Title: ttcA1 (tRNA-cytidine(32) 2-sulfurtransferase 1) in Francisella tularensis

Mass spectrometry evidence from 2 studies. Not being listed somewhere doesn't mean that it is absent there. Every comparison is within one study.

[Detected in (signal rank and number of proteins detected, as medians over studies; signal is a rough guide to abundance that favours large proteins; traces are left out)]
- cultured cells; #690 of 1300 (1 study)

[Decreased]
- lpxD1 null mutant vs wild type, both at 21 °C — membrane-enriched fraction of Francisella tularensis subsp. novicida U112 cultures — 1.7× (n=3)
- lpxD1 null mutant vs wild type, both at 25 °C — membrane-enriched fraction of Francisella tularensis subsp. novicida U112 cultures — 1.9× (n=3)